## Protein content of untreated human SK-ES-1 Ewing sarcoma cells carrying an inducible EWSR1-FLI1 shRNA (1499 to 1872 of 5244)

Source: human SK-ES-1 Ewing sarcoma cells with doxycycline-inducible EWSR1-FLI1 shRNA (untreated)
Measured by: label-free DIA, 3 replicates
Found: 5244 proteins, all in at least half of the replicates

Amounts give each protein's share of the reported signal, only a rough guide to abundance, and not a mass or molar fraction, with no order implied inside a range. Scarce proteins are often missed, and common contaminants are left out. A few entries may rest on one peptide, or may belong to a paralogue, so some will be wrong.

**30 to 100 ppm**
AASDHPPT; ABCB6; ACACA; ACO1; ADNP; AFDN; AHCTF1; AKAP8L; ALCAM.
ALDH1L2; ALDH2; ALG9; ANK2; ANKFY1; ANKHD1; AP1M1; APOE; APOOL.
APRT; AQR; ARFGAP2; ARHGEF12; ARMT1; ARPC1A; ARPC5L; ATP11C; ATP5MF.
ATP5MK; ATP5PD; ATP6V1E1; BAG2; BCAS3; BCAT2; BCCIP; BLVRB; BMS1.
BPNT2; BRIX1; BYSL; C3; CA1; CALCOCO1; CALD1; CAPNS1; CDC73.
CDK2; CDK4; CDK5RAP3; CELF1; CHAMP1; CHCHD1; CHD1L; CHLSN; CHMP4B.
CHMP5; CIAO1; CLASP1; COASY; COG6; COL15A1; COLGALT1; COPG2; COPS5.
COPS6; CPNE1; CRK; CRMP1; CSK; CTBP1; CTPS2; CTR9; CUL2.
CWF19L1; CYP20A1; DARS2; DBNL; DCPS; DCTPP1; DDI2; DDX31; DDX50.
DENND4A; DENR; DHX36; DHX37; DHX8; DNAJC13; DNAJC7; DNMT1; DNPEP.
DNTTIP2; DOCK10; DOCK7; DUT; DYNC1LI2; EBNA1BP2; EEF1E1; EHD1; ELOC.
ELP2; EMILIN1; EMSY; ENO3; ENOPH1; EPHX1; EXOSC10; EXOSC2; EXOSC9.
FAF1; FAM50A; FAM98A; FBXO22; FKBP2; FLAD1; FMR1; FNTA; GALNT2.
GAR1; GEMIN4; GGCT; GGH; GID4; GIGYF2; GLUD1; GMPR2; GNAQ.
GNE; GNL1; GNPDA1; GOLGA4; GOLIM4; GORASP2; GPATCH8; GPHN; GRB2.
GTF2B; GTF2H1; GTPBP2; GYS1; HDGFL2; HDHD5; HGS; HINT1; HMGCS1.
HNRNPLL; HOOK3; HSDL2; HSPA14; HSPA2; HSPBP1; HTT; IFT25; IMPDH1.
INTS3; KIF23; KLHL7; LARP4; LARP7; LAS1L; LPCAT1; LRRFIP1; LRRK2.
LSM14A; LSM14B; LSM2; LSM4; LUC7L; LYAR; LYPLA1; M6PR; MAP1A.
MAP2K2; MAP7D1; MAVS; MED23; METAP1; MFN2; MGST1; MIER1; MMUT.
MORC2; MORF4L2; MPI; MRE11; MRI1; MRPL1; MRPL10; MRPL37; MRPL4.
MRPS2; MRPS22; MTAP; MTHFD2; MYH14; MYO9B; MZT1; NAA10; NCAPH.
NCOA5; NDUFA4; NDUFB4; NDUFS7; NEK9; NHP2; NOL6; NOSIP; NRBP1.
NT5C2; NUB1; NUDT1; NUDT12; NUP153; NUP188; NUP43; NUP54; NUP85.
OAT; OCIAD1; OGT; OLFML3; OR1M1; OSBP; OSBPL8; OSGEP; P3H1.
PAF1; PAIP1; PALLD; PALS2; PANK4; PCBD2; PCMT1; PCYT1A; PDCD4.
PDLIM7; PDRG1; PGM2; PGM3; PGP; PGRMC2; PHF6; PITHD1; PITPNA.
PKHD1L1; PLOD3; PM20D2; POLDIP2; POLDIP3; POLR1A; PPAT; PPP1CA; PPP1CC.
PPP4C; PPP4R1; PPP6C; PPP6R1; PPWD1; PQBP1; PRPS1; PRPSAP2; PRXL2A.
PSAP; PSIP1; PSMD10; PTCD3; PTPN1; PUS1; PUS7; PYM1; RAB13.
RAB18; RAB5C; RABEP1; RAD23A; RALGAPB; RANBP3; RAVER1; RBM10; RBM26.
RBM34; RBM42; RBMX; RCN1; RCN2; RECQL5; RELA; RFC3; RHOA.
RHOT2; RNF20; RNF40; RPL26; RPL7L1; RPRD1B; RPS26; RRP9; RTCA.
SAP18; SCFD1; SDCBP; SDHB; SEC16A; SEC23B; SEC24D; SEC61A1; SEPTIN6.
SERPINB6; SF3A2; SF3B6; SKIC2; SKIC3; SLC25A11; SLC25A22; SLC25A25; SMARCA1.
SMARCB1; SNRPF; SNX1; SNX9; SORL1; SPEN; SRI; SRSF4; SSR3.
STK26; STX7; STXBP1; SUGP2; SYNM; TAF15; TAOK1; TATDN1; TBC1D13.
TBC1D15; TBR1; TEX10; TFB2M; THOC1; TM9SF2; TM9SF3; TMED2; TMED5.
TMED9; TMEM109; TMEM33; TMEM43; TMEM63A; TPD52L2; TRA2A; TRAPPC13; TRIM33.
TRIP11; TSNAX; TYMS; UBA3; UBE2Z; UBE3A; UBFD1; UBR5; UGP2.
USP8; VAPB; VAV2; VIRMA; WASHC4; WDR36; WDR48; WDR5; XPNPEP1.
YARS2; YLPM1; ZMPSTE24; ZNF532; ZPR1.